**Ogdhl – 2-oxoglutarate dehydrogenase-like, mitochondrial in Rattus norvegicus**

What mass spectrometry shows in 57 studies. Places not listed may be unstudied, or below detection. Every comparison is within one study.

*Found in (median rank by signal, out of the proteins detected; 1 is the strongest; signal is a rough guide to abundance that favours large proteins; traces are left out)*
• visual cortex	#230 of 1900 (1 study)
• medial prefrontal cortex	#430 of 4500 (1 study)
• Sertoli cells	#460 of 4400 (1 study)
• frontal cortex	#560 of 5800 (2 studies, 480 to 640)
• lateral septum	#500 of 3800 (1 study)
• neocortex	#520 of 3300 (1 study)
• spinal cord	#820 of 6200 (3 studies, 320 to 1100)
• PC12 cells	#660 of 3600 (1 study)
• nucleus accumbens	#890 of 5900 (2 studies, 450 to 1300)
• hippocampus	#820 of 4400 (9 studies, middle half 700 to 980)
• spinal dorsal horn	#540 of 1700 (1 study)
• medial amygdala	#1000 of 4500 (1 study)
• cerebellar white matter	#1100 of 4900 (1 study)
• cerebellum molecular layer	#1200 of 5100 (1 study)
• neurointermediate lobe of pituitary	#1500 of 7400 (2 studies, 1400 to 1600)
• cerebral cortex	#1100 of 3900 (1 study)
• brain	#1000 of 3300 (7 studies, 720 to 1700)
• R28 cells	#1200 of 4200 (1 study)
• cortical neurons	#1300 of 4700 (1 study)
• INS-1E cells	#1500 of 6300 (2 studies, 1100 to 1900)
• INS-1 cells	#1700 of 5000 (1 study)
• heart	#1600 of 4200 (5 studies, 230 to 4400)
• spermatocytes	#1700 of 4300 (1 study)
• atrial cardiomyocytes	#2100 of 4400 (1 study)
• kidney tubules	#2500 of 5900 (1 study)
• cardiomyocytes	#2500 of 5500 (1 study)
• cultured neuronal cells	#2700 of 6300 (1 study)
• trigeminal ganglion	#2500 of 4800 (1 study)
• RCS cells	#2200 of 3400 (1 study)
• INS-1 832/13 cells	#2200 of 3200 (1 study)
• heart primordium	#3600 of 7200 (1 study)
• bone marrow mesenchymal stromal cells	#3700 of 7300 (1 study)
• spermatids	#2800 of 4200 (1 study)
• kidney	#3800 of 7600 (2 studies, 3300 to 4400)
• glomerulus	#3500 of 6200 (1 study)
• testis	#3800 of 5600 (1 study)
• left atrium	#3900 of 5600 (1 study)

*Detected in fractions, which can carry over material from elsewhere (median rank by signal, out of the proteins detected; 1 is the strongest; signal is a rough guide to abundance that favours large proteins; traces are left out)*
• frontal cortex, synaptosomes	#300 of 6700 (1 study)
• cultured neurons, membranes	#300 of 2300 (1 study)
• INS-1E cells, membranes	#790 of 9300 (1 study)
• hippocampus, synaptosomes	#520 of 2100 (1 study)
• hippocampus, synaptoneurosomes	#720 of 3800 (1 study)
• INS-1E cells, nucleus	#2100 of 9300 (1 study)

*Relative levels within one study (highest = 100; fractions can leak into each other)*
• fractions of INS-1E cells: membranes 100, nucleus 34, whole 34, cytoplasm 1

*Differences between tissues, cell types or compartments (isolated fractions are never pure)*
• Rattus norvegicus INS-1E cells | cytoplasm vs total lysate | 33-fold lower (n=3)
• Rattus norvegicus INS-1E cells | membrane fraction vs total lysate | 2.4-fold higher (n=3)
• Rattus norvegicus | tubules vs glomeruli, after ex vivo perifusion | 2.6-fold higher (n=3)